Protein content of undifferentiated human SH-SY5Y neuroblastoma cells (1 to 247 of 5699)

SH-SY5Y is a subclone of a human neuroblastoma line and is widely used as a model of neuronal cells. Here the cells were kept undifferentiated at early passage in standard medium with 10% fetal bovine serum, then harvested whole and analysed by label-free data-independent proteomics. Cultures of this line contain both neuroblast-like (N-type) and flat, Schwann-like (S-type) cells.

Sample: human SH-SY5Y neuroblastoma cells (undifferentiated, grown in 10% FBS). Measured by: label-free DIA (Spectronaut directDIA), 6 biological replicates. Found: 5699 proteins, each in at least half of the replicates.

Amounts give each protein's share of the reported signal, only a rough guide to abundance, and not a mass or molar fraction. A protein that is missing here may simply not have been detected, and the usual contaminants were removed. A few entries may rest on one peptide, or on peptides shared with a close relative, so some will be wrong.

symbol,description,amount (%)
ACTB,"Actin, cytoplasmic 1",4.1
H2BC11,Histone H2B type 1-J,3.9
H2AC4/H2AC25/H2AC6,Histone H2A type 1-B/E,2.3
TUBA1B,Tubulin alpha-1B chain,1.9
H4C1,Histone H4,1.5
TUBB4B,Tubulin beta-4B chain,1.2
HSP90AA1,Heat shock protein HSP 90-alpha,1.2
EEF1A1,Elongation factor 1-alpha 1,1.2
GAPDH,Glyceraldehyde-3-phosphate dehydrogenase,1.1
HSP90AB1,Heat shock protein HSP 90-beta,0.8
HSPA8,Heat shock cognate 71 kDa protein,0.69
H2BC5,Histone H2B type 1-D,0.63
PPIA,Peptidyl-prolyl cis-trans isomerase A,0.59
TUBB,Tubulin beta chain,0.58
HNRNPA2B1,Heterogeneous nuclear ribonucleoproteins A2/B1,0.55
H3C1,Histone H3.1,0.55
CALM1/CALM2/CALM3,Calmodulin-1,0.46
YWHAZ,14-3-3 protein zeta/delta,0.44
PFN1,Profilin-1,0.43
STMN1,Stathmin,0.41
ENO1,Alpha-enolase,0.4
HNRNPK,Heterogeneous nuclear ribonucleoprotein K,0.39
CFL1,Cofilin-1,0.38
TRAP1,"Heat shock protein 75 kDa, mitochondrial",0.37
ACTA2,"Actin, aortic smooth muscle",0.34
TUBB3,Tubulin beta-3 chain,0.34
PKM,Pyruvate kinase,0.34
HNRNPD,Heterogeneous nuclear ribonucleoprotein D0,0.34
HNRNPA1,Heterogeneous nuclear ribonucleoprotein A1,0.34
LDHB,L-lactate dehydrogenase B chain,0.33
VIM,Vimentin,0.32
SRSF1,Serine/arginine-rich splicing factor 1,0.32
NME1-NME2,Nucleoside diphosphate kinase,0.31
EEF2,Elongation factor 2,0.3
LDHA,L-lactate dehydrogenase A chain,0.3
PRDX1,Peroxiredoxin-1,0.29
DPYSL5,Dihydropyrimidinase-related protein 5,0.28
TPI1,Triosephosphate isomerase,0.27
PRDX6,Peroxiredoxin-6,0.27
DDX5,Probable ATP-dependent RNA helicase DDX5,0.27
NPM1,Nucleophosmin,0.27
HNRNPH1,Heterogeneous nuclear ribonucleoprotein H,0.27
HSPD1,"60 kDa heat shock protein, mitochondrial",0.26
MDH2,"Malate dehydrogenase, mitochondrial",0.26
HSPE1,"10 kDa heat shock protein, mitochondrial",0.26
HSP90B1,Endoplasmin,0.25
PCBP2,Poly(rC)-binding protein 2,0.25
CALR,Calreticulin,0.23
UCHL1,Ubiquitin carboxyl-terminal hydrolase isozyme L1,0.23
ATP5F1B,"ATP synthase F(1) complex subunit beta, mitochondrial",0.23
RAN,GTP-binding nuclear protein Ran,0.22
ADH7,All-trans-retinol dehydrogenase [NAD(+)] ADH7,0.21
FSCN1,Fascin,0.21
PCBP1,Poly(rC)-binding protein 1,0.2
GSTP1,Glutathione S-transferase P,0.2
CCT8,T-complex protein 1 subunit theta,0.19
HNRNPU,Heterogeneous nuclear ribonucleoprotein U,0.19
PRDX2,Peroxiredoxin-2,0.19
SRSF3,Serine/arginine-rich splicing factor 3,0.19
ALDOA,Fructose-bisphosphate aldolase A,0.19
ATP5F1A,"ATP synthase F(1) complex subunit alpha, mitochondrial",0.19
HSPA5,Endoplasmic reticulum chaperone BiP,0.18
PHB1,Prohibitin 1,0.18
PTGES3,Prostaglandin E synthase 3,0.18
PDIA6,Protein disulfide-isomerase A6,0.18
TPM4,Tropomyosin alpha-4 chain,0.18
EIF4A1,Eukaryotic initiation factor 4A-I,0.18
ENO3,Beta-enolase,0.18
RACK1,Small ribosomal subunit protein RACK1,0.17
VCP,Transitional endoplasmic reticulum ATPase,0.17
RPSA,Small ribosomal subunit protein uS2,0.17
PGK1,Phosphoglycerate kinase 1,0.17
HNRNPM,Heterogeneous nuclear ribonucleoprotein M,0.17
RPS3,Small ribosomal subunit protein uS3,0.17
YWHAQ,14-3-3 protein theta,0.17
NONO,Non-POU domain-containing octamer-binding protein,0.16
DPYSL2,Dihydropyrimidinase-related protein 2,0.16
ACTN1,Alpha-actinin-1,0.16
HNRNPAB,Heterogeneous nuclear ribonucleoprotein A/B,0.16
MYL6,Myosin light polypeptide 6,0.15
CKB,Creatine kinase B-type,0.15
RAB1B,Ras-related protein Rab-1B,0.15
RBBP7,Histone-binding protein RBBP7,0.15
PDIA3,Protein disulfide-isomerase A3,0.15
YWHAE,14-3-3 protein epsilon,0.15
SFPQ,"Splicing factor, proline- and glutamine-rich",0.15
ARHGDIA,Rho GDP-dissociation inhibitor 1,0.15
CCT3,T-complex protein 1 subunit gamma,0.15
YWHAG,14-3-3 protein gamma,0.14
PARK7,Parkinson disease protein 7,0.14
RPL15,Large ribosomal subunit protein eL15,0.14
RPL18,Large ribosomal subunit protein eL18,0.14
RPS27A,Ubiquitin-ribosomal protein eS31 fusion protein,0.14
RBMX,"RNA-binding motif protein, X chromosome",0.14
PAICS,Bifunctional phosphoribosylaminoimidazole carboxylase/phosphoribosylaminoimidazole succinocarboxamide synthetase,0.13
FUBP1,Far upstream element-binding protein 1,0.13
NCL,Nucleolin,0.13
RPS8,Small ribosomal subunit protein eS8,0.13
PPIB,Peptidyl-prolyl cis-trans isomerase B,0.13
BOLA2,BolA-like protein 2,0.13
ILF2,Interleukin enhancer-binding factor 2,0.13
HNRNPL,Heterogeneous nuclear ribonucleoprotein L,0.13
FKBP4,Peptidyl-prolyl cis-trans isomerase FKBP4,0.13
TRIM28,Transcription intermediary factor 1-beta,0.12
SNU13,Ribonucloprotein,0.12
HNRNPR,Heterogeneous nuclear ribonucleoprotein R,0.12
EFTUD2,116 kDa U5 small nuclear ribonucleoprotein component,0.12
GTF2I,General transcription factor II-I,0.12
H1-2,Histone H1.2,0.12
CCT6B,T-complex protein 1 subunit zeta-2,0.12
DDX39B,Spliceosome RNA helicase DDX39B,0.12
RPS25,Small ribosomal subunit protein eS25,0.12
RUVBL2,RuvB-like 2,0.11
SHMT2,"Serine hydroxymethyltransferase, mitochondrial",0.11
CLTC,Clathrin heavy chain 1,0.11
MRTO4,mRNA turnover protein 4 homolog,0.11
LMNA,Prelamin-A/C,0.11
UBE2N,Ubiquitin-conjugating enzyme E2 N,0.11
RPS3A,Small ribosomal subunit protein eS1,0.11
AHCY,Adenosylhomocysteinase,0.11
SMC3,Structural maintenance of chromosomes protein 3,0.11
RPL6,Large ribosomal subunit protein eL6,0.11
SSBP1,"Single-stranded DNA-binding protein, mitochondrial",0.11
ACOT7,Cytosolic acyl coenzyme A thioester hydrolase,0.11
YWHAB,14-3-3 protein beta/alpha,0.11
RPS21,Small ribosomal subunit protein eS21,0.11
HSPA9,"Stress-70 protein, mitochondrial",0.11
RPL36,Large ribosomal subunit protein eL36,0.11
RAB6A,Ras-related protein Rab-6A,0.11
KPNB1,Importin subunit beta-1,0.11
SRP9,Signal recognition particle 9 kDa protein,0.11
RPS16,Small ribosomal subunit protein uS9,0.11
RPS14,Small ribosomal subunit protein uS11,0.1
MIF,Macrophage migration inhibitory factor,0.1
TUBB1,Tubulin beta-1 chain,0.1
HSD17B10,3-hydroxyacyl-CoA dehydrogenase type-2,0.1
TUBB2B,Tubulin beta-2B chain,0.1
RPL13A,Large ribosomal subunit protein uL13,0.1
CRABP1,Cellular retinoic acid-binding protein 1,0.1
ANXA5,Annexin A5,0.1
RPS9,Small ribosomal subunit protein uS4,0.1
MATR3,Matrin-3,0.099
RPL26,Large ribosomal subunit protein uL24,0.099
GOT2,"Aspartate aminotransferase, mitochondrial",0.098
SRSF7,Serine/arginine-rich splicing factor 7,0.098
PTMA,Prothymosin alpha,0.097
HDAC2,Histone deacetylase 2,0.097
KHSRP,Far upstream element-binding protein 2,0.097
MDH1,"Malate dehydrogenase, cytoplasmic",0.096
MARCKS,Myristoylated alanine-rich C-kinase substrate,0.096
UBA1,Ubiquitin-like modifier-activating enzyme 1,0.096
NEDD8,Ubiquitin-like protein NEDD8,0.094
RPL4,Large ribosomal subunit protein uL4,0.094
CCT2,T-complex protein 1 subunit beta,0.094
LMNB2,Lamin-B2,0.093
SSRP1,FACT complex subunit SSRP1,0.093
GNB2,Guanine nucleotide-binding protein G(I)/G(S)/G(T) subunit beta-2,0.093
PABPC1,Polyadenylate-binding protein 1,0.093
ACTBL2,Beta-actin-like protein 2,0.093
PHB2,Prohibitin-2,0.092
SRSF9,Serine/arginine-rich splicing factor 9,0.092
SRSF2,Serine/arginine-rich splicing factor 2,0.092
MACROH2A2,Core histone macro-H2A.2,0.091
RPLP0,Large ribosomal subunit protein uL10,0.091
RPS13,Small ribosomal subunit protein uS15,0.09
RPL23A,Large ribosomal subunit protein uL23,0.09
GDI2,Rab GDP dissociation inhibitor beta,0.089
FLNA,Filamin-A,0.089
CCT6A,T-complex protein 1 subunit zeta,0.088
MYL12B/MYL12A,Myosin regulatory light chain 12B,0.088
RANBP1,Ran-specific GTPase-activating protein,0.087
HSPB1,Heat shock protein beta-1,0.087
EIF5A,Eukaryotic translation initiation factor 5A-1,0.087
SRSF11,Serine/arginine-rich splicing factor 11,0.087
SET,Protein SET,0.087
DHX9,ATP-dependent RNA helicase A,0.086
RPS12,Small ribosomal subunit protein eS12,0.086
ERP29,Endoplasmic reticulum resident protein 29,0.086
P4HB,Protein disulfide-isomerase,0.085
TUFM,"Elongation factor Tu, mitochondrial",0.085
GANAB,Neutral alpha-glucosidase AB,0.085
LSM3,U6 snRNA-associated Sm-like protein LSm3,0.085
EEF1G,Elongation factor 1-gamma,0.085
PAFAH1B3,Platelet-activating factor acetylhydrolase IB subunit alpha1,0.085
PDIA4,Protein disulfide-isomerase A4,0.084
AKR1B1,Aldo-keto reductase family 1 member B1,0.084
ELAVL4,ELAV-like protein 4,0.084
RPS18,Small ribosomal subunit protein uS13,0.084
MARCKSL1,MARCKS-related protein,0.084
RPL22,Large ribosomal subunit protein eL22,0.083
PCNA,Proliferating cell nuclear antigen,0.083
C1QBP,"Complement component 1 Q subcomponent-binding protein, mitochondrial",0.083
LRPPRC,"Leucine-rich PPR motif-containing protein, mitochondrial",0.083
SRSF4,Serine/arginine-rich splicing factor 4,0.082
TAF15,TATA-binding protein-associated factor 2N,0.082
HNRNPC,Heterogeneous nuclear ribonucleoproteins C1/C2,0.081
SF3B3,Splicing factor 3B subunit 3,0.081
RPL27,Large ribosomal subunit protein eL27,0.081
LGALS1,Galectin-1,0.081
RPL5,Large ribosomal subunit protein uL18,0.081
HNRNPA3,Heterogeneous nuclear ribonucleoprotein A3,0.081
NASP,Nuclear autoantigenic sperm protein,0.08
RPL7A,Large ribosomal subunit protein eL8,0.08
PLD3,5'-3' exonuclease PLD3,0.08
HNRNPUL2,Heterogeneous nuclear ribonucleoprotein U-like protein 2,0.08
RPS28,Small ribosomal subunit protein eS28,0.08
DBH,Dopamine beta-hydroxylase,0.079
RPS15A,Small ribosomal subunit protein uS8,0.079
TPM3,Tropomyosin alpha-3 chain,0.079
RNPS1,RNA-binding protein with serine-rich domain 1,0.079
FASN,Fatty acid synthase,0.078
TAGLN2,Transgelin-2,0.078
PRDX5,"Peroxiredoxin-5, mitochondrial",0.078
PPP2CB,Serine/threonine-protein phosphatase 2A catalytic subunit beta isoform,0.078
FUS,RNA-binding protein FUS,0.078
PHGDH,D-3-phosphoglycerate dehydrogenase,0.077
PRDX3,"Thioredoxin-dependent peroxide reductase, mitochondrial",0.077
CCT4,T-complex protein 1 subunit delta,0.077
RPL7,Large ribosomal subunit protein uL30,0.077
RUVBL1,RuvB-like 1,0.077
PPP2R1A,Serine/threonine-protein phosphatase 2A 65 kDa regulatory subunit A alpha isoform,0.076
ACTR2,Actin-related protein 2,0.076
ACP1,Low molecular weight phosphotyrosine protein phosphatase,0.076
PGD,"6-phosphogluconate dehydrogenase, decarboxylating",0.075
CDK1,Cyclin-dependent kinase 1,0.075
PEBP1,Phosphatidylethanolamine-binding protein 1,0.075
RPL3,Large ribosomal subunit protein uL3,0.074
PPA1,Inorganic pyrophosphatase,0.073
GART,Trifunctional purine biosynthetic protein adenosine-3,0.073
CNN3,Calponin-3,0.073
DDX3X,RNA helicase,0.073
BANF1,Barrier-to-autointegration factor,0.073
HSPH1,Heat shock protein 105 kDa,0.072
ISOC1,Isochorismatase domain-containing protein 1,0.072
RPL10,Large ribosomal subunit protein uL16,0.072
RPS6,Small ribosomal subunit protein eS6,0.072
HNRNPH3,Heterogeneous nuclear ribonucleoprotein H3,0.071
SUPT16H,FACT complex subunit SPT16,0.071
NACA,"Nascent polypeptide-associated complex subunit alpha, muscle-specific form",0.071
TKT,Transketolase,0.071
TRIM67,Tripartite motif-containing protein 67,0.071
TUBA3C/TUBA3D,Tubulin alpha-3C chain,0.07
RPL23,Large ribosomal subunit protein uL14,0.07
RPS4X,"Small ribosomal subunit protein eS4, X isoform",0.07
LMNB1,Lamin-B1,0.07
MCM2,DNA replication licensing factor MCM2,0.07
TCP1,T-complex protein 1 subunit alpha,0.069

Cytoskeletal actin and tubulins, histones, chaperones such as HSP90 and HSC70, and glycolytic enzymes make up the most abundant proteins, as expected for a proliferating cell line. Neuronal beta-III tubulin (TUBB3), stathmin and DPYSL5 sit near the top together with vimentin, which fits a population that mixes N-type and S-type cells.